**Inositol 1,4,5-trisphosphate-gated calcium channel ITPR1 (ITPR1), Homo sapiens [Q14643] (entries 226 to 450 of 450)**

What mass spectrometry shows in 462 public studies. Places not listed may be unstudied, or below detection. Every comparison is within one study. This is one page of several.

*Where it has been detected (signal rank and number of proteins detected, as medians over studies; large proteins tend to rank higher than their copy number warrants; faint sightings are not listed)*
  diffuse intrinsic pontine glioma cells | rank 2700 of 3800 (1 study)
  hTERT RPE-1 cells | rank 3800 of 7800 (2 studies, 2400 to 5200)
  A549-ACE2 cells (Homo sapiens with Severe acute respiratory syndrome coronavirus 2) | rank 3100 of 5200 (1 study)
  HCT116 cells | rank 3500 of 6600 (6 studies, 1700 to 4500)
  bile duct | rank 3000 of 4600 (1 study)
  JJN-3 cells | rank 4100 of 8400 (1 study)
  astrocytes | rank 3300 of 5600 (1 study)
  MDA-MB-231 cells | rank 4100 of 8500 (4 studies, 3000 to 5500)
  NCI-H929 cells | rank 4100 of 8500 (1 study)
  skull bone marrow | rank 2900 of 4300 (1 study)
  breast tumor | rank 3400 of 5700 (2 studies, 2600 to 4200)
  Merkel cell carcinoma xenograft tumor (Homo sapiens with Mus musculus) | rank 4600 of 11000 (1 study)
  placenta barrier model | rank 3800 of 7000 (1 study)
  SEM cells | rank 4100 of 8100 (1 study)
  colon mucosa | rank 2900 of 4200 (1 study)
  HEK293 cells | rank 3800 of 7200 (10 studies, middle half 3400 to 4100)
  fibroblasts (Homo sapiens with Murine respirovirus) | rank 3900 of 7300 (1 study)
  astrocytes (Homo sapiens with Human immunodeficiency virus 1 with Severe acute respiratory syndrome coronavirus 2) | rank 3400 of 5600 (1 study)
  mobilized peripheral blood CD34+ cells | rank 4200 of 8300 (1 study)
  MOLT-4 cells | rank 3200 of 5000 (1 study)
  Burkitt lymphoma tumor | rank 3200 of 4900 (1 study)
  SK-MEL-2 cells | rank 4100 of 8000 (1 study)
  astrocytes (Homo sapiens with Severe acute respiratory syndrome coronavirus 2) | rank 3500 of 5600 (1 study)
  lung microvascular endothelial cells | rank 3100 of 4600 (1 study)
  liver spheroids | rank 3600 of 5900 (1 study)
  mesenchymal stem cells | rank 3900 of 6900 (2 studies, 3600 to 4200)
  A549 cells (Homo sapiens with Influenza A virus) | rank 4400 of 8800 (2 studies, 2400 to 6300)
  metastatic pancreatic ductal adenocarcinoma tumor | rank 3900 of 7000 (1 study)
  differentiated neural progenitor cells | rank 3600 of 5900 (1 study)
  pelvis bone marrow | rank 3500 of 5500 (1 study)
  pancreatic cancer cells | rank 3600 of 5900 (2 studies, 2300 to 5000)
  Jurkat cells | rank 4100 of 7500 (7 studies, 200 to 5300)
  fibroblasts (Homo sapiens with human cytomegalovirus) | rank 3900 of 6600 (1 study)
  kidney tubules | rank 3400 of 5000 (1 study)
  glioblastoma cells | rank 4100 of 7200 (3 studies, 4000 to 5000)
  articular chondrocytes | rank 4100 of 7200 (1 study)
  ovarian tumor | rank 4300 of 7700 (2 studies, 3100 to 5500)
  vertebra bone marrow | rank 3600 of 5400 (1 study)
  glioma stem cells | rank 4500 of 8500 (2 studies)
  HT-29 cells | rank 4700 of 9100 (3 studies, 4400 to 6000)
  prostate cancer organoids | rank 4100 of 7100 (1 study)
  HEK293T cells | rank 4400 of 8100 (6 studies, 1300 to 6500)
  microglia | rank 4200 of 7200 (1 study)
  Huh7 cells | rank 4300 of 7500 (6 studies, 1800 to 5900)
  U251 cells | rank 4100 of 6600 (2 studies, 2900 to 5300)
  bone marrow plasma cells | rank 3900 of 5900 (1 study)
  iPSC-derived cardiac cells | rank 4200 of 6800 (1 study)
  A375 cells | rank 4000 of 6400 (4 studies, 3000 to 5200)
  RKO cells | rank 3900 of 5900 (1 study)
  cancer cell lines | rank 4100 of 6600 (1 study)
  trophectoderm-like cells | rank 4700 of 8600 (1 study)
  myocardium | rank 4000 of 6000 (1 study)
  HCCLM3 cells | rank 3900 of 5800 (1 study)
  DAOY cells | rank 4400 of 7000 (1 study)
  Huh7 cells (Homo sapiens with Severe acute respiratory syndrome coronavirus 2) | rank 4600 of 7600 (1 study)
  dermal microvascular endothelial cells | rank 4200 of 6500 (1 study)
  HAP1 cells | rank 4900 of 8300 (2 studies, 3900 to 5800)
  Huh7 cells (Homo sapiens with MERS coronavirus) | rank 4400 of 6900 (1 study)
  umbilical vein endothelial cells | rank 4400 of 6700 (1 study)
  cardiac endothelial cells | rank 5000 of 8400 (1 study)
  293T cells (Homo sapiens with Severe acute respiratory syndrome coronavirus 2) | rank 4800 of 7600 (1 study)
  HEK293 Flp-In cells | rank 5100 of 8400 (1 study)
  MCF10A cells | rank 4900 of 7800 (2 studies, 3900 to 5900)
  blood outgrowth endothelial cells | rank 5100 of 8300 (1 study)
  NCI-H2030 cells | rank 4900 of 7900 (1 study)
  iPSC-derived midbrain progenitor cells | rank 4600 of 6700 (1 study)
  iPSC-derived endothelial cells | rank 4700 of 6700 (1 study)
  HMy2.C1R cells | rank 5000 of 7700 (1 study)
  liver metastasis | rank 4800 of 7000 (1 study)
  OVCAR-3 cells | rank 4900 of 7300 (1 study)
  293T cells | rank 5100 of 7600 (1 study)
  aortic endothelial cells | rank 5400 of 8600 (1 study)
  MCF7 cells | rank 4900 of 7200 (5 studies, 440 to 5400)
  cultured breast cell line | rank 4900 of 6900 (1 study)
  head and neck squamous cell carcinoma tumor | rank 5600 of 9200 (1 study)
  1321N1 cells | rank 6100 of 11000 (1 study)
  HUVEC | rank 5500 of 8900 (2 studies, 5500 to 5600)
  liver endothelial cells | rank 5500 of 8400 (1 study)
  medulloblastoma | rank 5400 of 8200 (1 study)
  NCI-H1975 cells | rank 5400 of 7900 (1 study)
  medulloblastoma tumor | rank 5500 of 8300 (1 study)
  mammary xenograft tumor (Homo sapiens with Mus musculus) | rank 5500 of 8100 (1 study)
  LP-1 cells | rank 5600 of 8100 (1 study)
  NCI-H660 cells | rank 6100 of 9500 (1 study)
  LS180 cells | rank 7100 of 11000 (1 study)
  MDA-MB-468 cells | rank 7200 of 11000 (1 study)

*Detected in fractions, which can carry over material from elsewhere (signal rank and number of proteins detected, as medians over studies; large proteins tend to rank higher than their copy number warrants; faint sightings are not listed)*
  retinal pigment epithelium, mitochondria-enriched fraction | rank 17 of 4100 (1 study)
  HEK293T cells, microsomes | rank 26 of 6400 (1 study)
  cerebral cortex, synaptoneurosomes | rank 130 of 5400 (1 study)
  PC-3 cells, membranes | rank 430 of 4600 (1 study)
  metastatic melanoma tissue, extracellular vesicles | rank 560 of 6000 (1 study)
  angular gyrus, sarkosyl-insoluble fraction | rank 710 of 7500 (1 study)
  cerebral cortex, microvessels | rank 670 of 6100 (1 study)
  brain microvessels, microvessels | rank 360 of 1600 (1 study)
  blood plasma, extracellular vesicles | rank 500 of 2700 (2 studies, 380 to 620)
  angular gyrus, Sarkosyl-soluble fraction | rank 630 of 4000 (1 study)
  lung adenocarcinoma cell lines, membranes | rank 590 of 2200 (1 study)
  PC-3 cells, extracellular vesicles | rank 800 of 3600 (1 study)
  glomerulus, cellular fraction | rank 680 of 2300 (1 study)
  neuroblastoma xenograft, plasma membrane | rank 980 of 4300 (1 study)
  brain white matter, myelin | rank 1000 of 4600 (1 study)
  NGP cells, plasma membrane | rank 1300 of 5500 (1 study)
  kidney organoids, cellular fraction | rank 1100 of 4100 (1 study)
  LNCaP cells, extracellular vesicles | rank 1100 of 3800 (1 study)
  NBL-S cells, plasma membrane | rank 1300 of 4800 (1 study)
  SK-N-BE(2)-C cells, plasma membrane | rank 1300 of 4900 (1 study)

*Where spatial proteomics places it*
  endoplasmic reticulum | Flp-In 293 cells, liver, HEK293 cells, SGBS adipocytes

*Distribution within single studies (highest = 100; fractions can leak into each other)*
  thyroid cancer cells 100, central nervous system cancer cell lines 88, kidney cancer cell lines 84, skin cancer cell lines 71, down to bone cancer cell lines 22
  BT-549 cells 100, HCC70 cells 72, HCC1569 cells 63, SK-BR-3 cells 58, down to MCF7 cells 33
  HCC38 cells 100, HCC1419 cells 67, T47D cells 41, MCF7 cells 36, down to SUM149PT cells 26
  MDA-MB-453 cells 100, BT-549 cells 77, HCC2157 cells 35, MDA-MB-231 cells 32, down to HCC1599 cells 20
  hepatic stellate cells 100, Kupffer cells 59, liver sinusoidal endothelial cells 3
  OCI-AML2 cells 100, ME-1 cells 70, THP-1 cells 59, HL-60 cells 51, down to RS4;11 cells 2
  KYSE-270 cells 100, TT cells 2, SU.86.86 cells 1, COR-L24 cells 1
  SK-MEL-2 cells 100, Jurkat cells 86, K562 cells 70, NCI-H2030 cells 59, down to BLM cells 25
  LNCaP cells 100, Jurkat cells 41, HepG2 cells 38, RKO cells 23, down to A549 cells 3
  CaOV3 cells 100, KURAMOCHI cells 56
  MOLM-16 cells 100, NOMO-1 cells 42, K562 cells 36
  fractions of HEK293T cells: microsomes 100, REEP5-positive ER membrane vesicles 45, whole 13
  fractions of HEK293T cells: microsomes 100, SEC61b-positive ER membrane vesicles 73, whole 17

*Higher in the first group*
  doxycycline-induced EWSR1-FLI1 knockdown vs untreated — human A673 Ewing sarcoma cells with doxycycline-inducible EWSR1-FLI1 shRNA — 2.9× (n=3)
  adipogenic differentiation (14 days) vs undifferentiated — human bone marrow-derived mesenchymal stromal cells expanded in culture — 6.1× (n=5)
  doxycycline-induced EWSR1-FLI1 knockdown vs untreated — human CHLA-10 Ewing sarcoma cells with doxycycline-inducible EWSR1-FLI1 shRNA — 2.3× (n=3)
  cortical organoids (IDMA medium) vs undifferentiated iPSCs — 10-week cortical organoids differentiated from human induced pluripotent stem cells vs human induced pluripotent stem cells (UCLiOO017-A-1 line) — quantified only in IDMA organoid (n=3)
  cortical organoids (BrainPhys medium) vs undifferentiated iPSCs — 10-week cortical organoids differentiated from human induced pluripotent stem cells vs human induced pluripotent stem cells (UCLiOO017-A-1 line) — quantified only in BrainPhys organoid (n=3)
  120 days of differentiation vs undifferentiated stem cells — human neocortex-derived neuroepithelial stem cell cultures — 2.2× (n=2)
  doxycycline-induced EWSR1-FLI1 knockdown vs untreated — human EW-7 Ewing sarcoma cells with doxycycline-inducible EWSR1-FLI1 shRNA — 2.8× (n=3)
  5 µM FRB44 vs untreated — patient-derived GNS166 glioma stem cells cultured as adherent neural stem cell cultures — 2.8× (n=4)
  5 µM FRB56 vs untreated — patient-derived GNS166 glioma stem cells cultured as adherent neural stem cell cultures — 2.3× (n=4)
  gefitinib-resistant HCC827/GR vs parental HCC827 — human HCC827 lung adenocarcinoma cells — quantified only in GR resistant (n=3)
  14 days on 2D polystyrene vs day 0 — CD34-positive hematopoietic stem cells from mobilized peripheral blood of healthy donors, expanded in vitro — 1.7× (n=4)
  14 days on 3D PDMS scaffolds vs day 0 — CD34-positive hematopoietic stem cells from mobilized peripheral blood of healthy donors, expanded in vitro — 1.7× (n=4)
  testosterone, follistatin and myokine cocktail combined vs untreated — human embryonic stem cell-derived skeletal muscle myotubes (GENEA016 line) differentiated in culture — 1.6× (n=3)
  RSL3 vs vehicle (DMSO) — human HT-1080 fibrosarcoma cells — 1.7× (n=3)
  PHD2 and GSTP1 double knockout vs control — human HT29 colorectal cancer cells — 1.7× (n=3)
  MERS-CoV infection (24 h) vs mock — human Huh7 hepatoma cells — 1.3× (n=3)
  induced hepatocytes vs iPSCs, both control — induced hepatocytes differentiated from human iPSCs in culture vs human induced pluripotent stem cells — quantified only in iHep control (n=5)
  day 60 vs day 5 of maturation, cTnC D65A mutant — human iPSC-derived cardiomyocytes — 2.4× (n=3)
  CTL019 CAR-T cells (3 days) vs no CAR-T cells, non-targeting control — human JeKo-1 mantle cell lymphoma cells with CRISPR activation — quantified only in control + CAR-T (n=3)
  erdafitinib-resistant vs parental — human JMSU1 bladder cancer cells — 2× (n=3)
  compound T (48 h) vs DMSO — human LNCaP cells — 1.7× (n=3)
  M1 macrophages vs monocytes — monocyte-derived myeloid cells from healthy human blood donors vs monocytes from healthy human blood donors — 9.9× (n=3)
  M2 macrophages vs monocytes — monocyte-derived myeloid cells from healthy human blood donors vs monocytes from healthy human blood donors — 9.9× (n=3)
  long-term estrogen deprivation vs parental regular medium — human MCF7 breast cancer cells — 9.2× (n=3)
  palbociclib (7 days) vs DMSO, in serum-containing medium — human MDA-MB-231 breast cancer cells — 1.4× (n=2)
  palbociclib (7 days) vs DMSO, serum-free medium for the last 24 h — human MDA-MB-231 breast cancer cells — 1.4× (n=3)
  wild-type COX4I1 cDNA vs empty vector — mitochondria isolated from COX4I1-knockout human MOLM-13 leukemia cells — 1.4× (n=3)
  doxycycline-induced CDS2 knockout vs DMSO vehicle — human MP41 uveal melanoma cells expressing Cas9 with a doxycycline-inducible CDS2 sgRNA — 1.5× (n=3)
  CAF-induced MDSC vs immature dendritic cells — monocyte-derived myeloid cells from healthy human blood donors — 2.5× (n=3)
  doxycycline-induced CDS2 knockout vs DMSO vehicle — human OMM2.5 uveal melanoma cells expressing Cas9 with a doxycycline-inducible CDS2 sgRNA — 1.6× (n=3)
  500 nM brequinar (7 days) vs DMSO — human PaTu-8902 pancreatic cancer cells — 1.4× (n=3)
  5 uM brequinar (7 days) vs DMSO — human PaTu-8902 pancreatic cancer cells — 1.5× (n=3)
  PC3 prostate cancer cells vs benign RWPE-1 cells, both in MEM — human PC3 prostate cancer cells vs human RWPE-1 benign prostate epithelial cells — 3.8× (n=3)
  doxycycline-induced EWSR1-FLI1 knockdown vs untreated — human RD-ES Ewing sarcoma cells with doxycycline-inducible EWSR1-FLI1 shRNA — 2.3× (n=3)
  day 18 vs day 0 of neuronal induction, 2D culture — human ReNcell neural stem cells differentiated into neurons — 1.9× (n=2)
  SW620 vs SW480 cells — human SW620 colorectal adenocarcinoma cells vs human SW480 colorectal adenocarcinoma cells — 1.4× (n=3)
  chronic vs acute stimulation at day 6 — in vitro stimulated primary human T cells — 1.6× (n=3)
  chronic vs acute stimulation at day 8 — in vitro stimulated primary human T cells — 2.2× (n=3)
  MVA infection (12 h) vs mock-infected (12 h) — PMA-differentiated human THP-1 macrophages — 1.4× (n=2)
  PMA-differentiated M0 macrophages vs undifferentiated THP-1 monocytes — PMA-differentiated human THP-1 macrophages vs human THP-1 cells — 2.1× (n=3)
  TBXT-inhibiting DARPin D4 vs control DARPin E3_5, both with non-targeting sgRNA — human UM-Chor1 chordoma cells expressing Cas9 — 2.1× (n=3)
  TBXT-inhibiting DARPin D4 vs control DARPin E3_5, both with IGFBP3 knockout — human UM-Chor1 chordoma cells expressing Cas9 — 2.2× (n=3)
  aging vs control — human WI-38 fibroblast cells — 4.6×

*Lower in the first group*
  CR-1-31-B (10 nM, 36 h) vs DMSO — human A375 melanoma cells — quantified only in A375 DMSO (n=4)
  EBV infection (2 days) vs uninfected — primary B cells isolated from human peripheral blood and cultured — 1.6× (n=3)
  EBV infection (4 days) vs uninfected — primary B cells isolated from human peripheral blood and cultured — 2.3× (n=3)
  EBV infection (7 days) vs uninfected — primary B cells isolated from human peripheral blood and cultured — 2.3× (n=3)
  EBV infection (14 days) vs uninfected — primary B cells isolated from human peripheral blood and cultured — 2.4× (n=3)
  EBV infection (28 days) vs uninfected — primary B cells isolated from human peripheral blood and cultured — 2.8× (n=3)
  development group (neonates and infants) vs children and adults — brain microvessels isolated from post-mortem human cortex — 1.6× (n=10)
  doxycycline-induced EWSR1-ERG knockdown vs untreated — human CHLA-25 Ewing sarcoma cells with doxycycline-inducible EWSR1-ERG shRNA — 2.4× (n=3)
  colorectal cancer tumor vs adjacent normal tissue — colon tissue from colorectal cancer patients — 1.7× (n=45)
  Barrett's esophagus vs normal esophagus — esophageal biopsies from humans — 3.2× (n=5)
  doxycycline-induced EWSR1-ERG knockdown vs untreated — human EW-3 Ewing sarcoma cells with doxycycline-inducible EWSR1-ERG shRNA — 1.5× (n=3)
  neoplastic parenchyma vs histologically healthy acinar parenchyma — microdissected parenchymal regions of pancreas from pancreatic ductal adenocarcinoma patients — 1.7× (n=9)
  invasive carcinoma vs FOXJ1-negative epithelium — laser-microdissected epithelial cells from human fallopian tube lesions and high-grade serous carcinoma — 1.6× (n=6)
  NCGC-6782 (1 µM, 24 h) vs DMSO — human HT-1080 cells — 2.5× (n=4)
  dengue virus 2 infection vs mock, in empty-vector control cells — human Huh7.5 hepatoma cells transduced with lentivirus — 2× (n=5)
  aneurysm tissue without thrombus vs control aorta — infrarenal abdominal aorta tissue from human adults — 2.3× (n=5)
  day 10 of neuronal differentiation vs undifferentiated iPSCs — human KOLF2.1J iPSCs differentiated into neurons in culture — 2× (n=5)
  apical-out suspension culture vs Matrigel culture, both in differentiation medium for 6 days — human jejunal enteroids derived from adult stem cells — 4.1× (n=4)
  chronic BRAF-inhibitor resistant vs parental, both DMSO-treated — human K029A melanoma cells — 2.4× (n=3)
  CDS2 knockout vs control sgRNA — human K562 leukemia cells — 1.6× (n=4)
  hepatocellular carcinoma vs intrahepatic cholangiocarcinoma on normal liver — fresh-frozen tumour tissue from patients with liver or bile duct cancers — 4× (n=6)
  10 nM R1881 vs ethanol vehicle — human LNCaP cells grown in charcoal-stripped serum medium — 1.5× (n=3)
  48 h after enzymatic dissociation vs undissociated monolayer — human induced pluripotent stem cell-derived retinal pigment epithelium monolayers — 1.5× (n=3)
  CTCF degradation by IAA (48 h) vs untreated — human SEM B-cell acute lymphoblastic leukemia cells carrying an auxin-inducible degron on CTCF — 1.4× (n=3)
  rosiglitazone vs DMSO (8 days) — in vitro differentiated human SGBS adipocytes — 1.7× (n=3)
  10 µM TBBPS vs DMSO (8 days) — in vitro differentiated human SGBS adipocytes — 1.6× (n=4)
  retinoic acid (7 days) vs vehicle — human SH-SY5Y neuroblastoma cells — quantified only in vehicle 7 d (n=3)
  differentiated vs undifferentiated, wild type — human SH-SY5Y neuroblastoma cells — 1.9× (n=3)
  periprosthetic joint infection vs non-infectious arthroplasty failure — sonicate fluid from arthroplasty components removed at revision surgery from people — 2.3× (n=24)
  MZ1-resistant vs parental — human SUM159 breast cancer cells — 1.6× (n=4)
  semantic dementia vs non-demented controls — laser-microdissected grey matter of temporal cortex from human post-mortem brain — 1.7× (n=22)

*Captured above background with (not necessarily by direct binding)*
  TurboID-NUDT5 vs TurboID-GFP — streptavidin pull-downs from human HEK293 Flp-In cells expressing doxycycline-induced TurboID-NUDT5, grown with adenosine and biotin vs streptavidin pull-downs from human HEK293 Flp-In cells expressing doxycycline-induced TurboID-GFP, grown with adenosine and biotin — 2.4× (n=3)
  SFB-FAM134B pull-down vs SFB-empty pull-down, both with non-targeting siRNA — pull-downs of SFB-tagged proteins from human HEK293T cells — quantified only in FAM134B NT (n=3)
  IRE1α-TurboID vs V5-TurboID control, both with DMSO — streptavidin pull-downs of biotinylated proteins from human HMC-1.2 mast cell leukemia cells expressing IRE1α-TurboID vs streptavidin pull-downs of biotinylated proteins from human HMC-1.2 mast cell leukemia cells expressing V5-TurboID — quantified only in IRE1a DMSO (n=3)

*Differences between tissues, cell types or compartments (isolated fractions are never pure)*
  primary adipocytes vs stromal vascular fraction — Homo sapiens — 1.8× lower (n=7)
  density fraction 4 (endo-lysosomal-enriched EVs) vs fraction 1 (plasma membrane-enriched EVs) — extracellular vesicles isolated by density gradient from postmortem brain tissue of individuals with Alzheimer's disease — 3.8× higher (n=8)
  density fraction 8 vs fraction 1 — extracellular vesicles isolated by density gradient from postmortem brain tissue of individuals with Alzheimer's disease — 2.9× higher (n=5)
  milk fat globule membrane fraction vs intact milk fat globules — washed milk fat globules from human breast milk — 7× higher (n=12)
  membrane/organelle fraction vs cytosol, resting cells — Homo sapiens CD4+ T cells — 4× higher (n=3)
  cultured fibroblasts vs cultured keratinocytes — Homo sapiens — 4.3× lower (n=5)
  nuclear fraction vs cytoplasmic fraction — Homo sapiens HEK293F cells — quantified only in nucleus input (n=4)
  microsomes vs cell lysate — human HEK293T cells expressing cleavable epitope-tagged REEP5 — 7.5× higher (n=3)
  microsomes vs cell lysate — human HEK293T cells expressing cleavable epitope-tagged SEC61b — 5.7× higher (n=3)
  KURAMOCHI vs OVSAHO cells — Homo sapiens — quantified only in KURAMOCHI (n=6)
  KURAMOCHI vs CAOV3 cells — Homo sapiens — 1.8× lower (n=6)
  nucleus vs cytosol — human neural stem cells — 1.7× higher (n=4)

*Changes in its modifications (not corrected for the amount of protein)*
  K130 GlyGly(K) remnant of ubiquitin and ISG15 conjugation (Q14643): ISG15 knockdown vs control — lipid droplets isolated from oleic acid-treated, Mycobacterium tuberculosis-infected human THP-1 macrophages — quantified only in Control (n=3)
  S1598 phosphorylation (Q14643): 10% serum (10 min) vs untreated — human cardiac myocytes (HCM) in culture — 1.5× lower (n=4)
  S1598 phosphorylation (Q14643): 10% serum (10 min) vs untreated — human HepG2 cells — 2.1× lower (n=4)
  S1598 phosphorylation (Q14643): USP7 inhibitor (4 h) vs untreated — human retinal pigment epithelial cells — 1.3× higher (n=2)
  S1598 phosphorylation (Q14643): DYRK1A(WT)-SFB overexpression vs parental — human RPE-1 retinal pigment epithelial cells — 2.6× higher (n=4)
  S1598 phosphorylation (Q14643): kinase-dead DYRK1A(K188R)-SFB vs wild-type DYRK1A-SFB overexpression — human RPE-1 retinal pigment epithelial cells — 2.2× lower (n=4)
  S1598 phosphorylation (Q14643): 2 µM rosiglitazone vs solvent control — differentiated human SGBS adipocytes at day 12 — 1.6× higher (n=4)
  S1598 phosphorylation (Q14643): differentiated adipocytes (solvent) vs preadipocytes — differentiated human SGBS adipocytes at day 12 vs human SGBS preadipocytes — 6.5× higher (n=4)
  S1764 phosphorylation (Q14643): glucagon vs vehicle — human hepatocellular carcinoma cells, phosphopeptide-enriched — 4.4× higher (n=4)
  S1764 phosphorylation (Q14643): 10 µM ALGERNON (72 h) vs untreated — human U251 glioblastoma cells — 1.6× higher (n=4)
  T1766 phosphorylation (Q14643): 10% serum (10 min) vs untreated — human BT-474 cells — 6.5× lower (n=4)
  T1766 phosphorylation (Q14643): 10% serum (10 min) vs untreated — human HepG2 cells — 390× lower (n=4)
  T83 phosphorylation (Q14643): 10% serum (10 min) vs untreated — human cardiac myocytes (HCM) in culture — 2.5× higher (n=4)
  T955 phosphorylation (Q14643): 30 min anti-IgM stimulation vs unstimulated, both with DMSO solvent — human BL-2 Burkitt lymphoma cells — 1.8× higher (n=2)
  T955 phosphorylation (Q14643): 10% serum (10 min) vs untreated — human cardiac myocytes (HCM) in culture — 4.9× higher (n=4)
  T955 phosphorylation (Q14643): 10% serum (10 min) vs untreated — human ML-1 cells — 2.4× higher (n=4)